**EGM_13718, Dystonin in Macaca fascicularis**

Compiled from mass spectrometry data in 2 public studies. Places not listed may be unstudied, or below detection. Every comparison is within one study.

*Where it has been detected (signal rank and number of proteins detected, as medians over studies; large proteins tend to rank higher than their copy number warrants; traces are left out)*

* spinal cord	no. 200 of 5200 (1 study)
* cerebral cortex	no. 340 of 5300 (1 study)
* liver	no. 1700 of 4300 (1 study)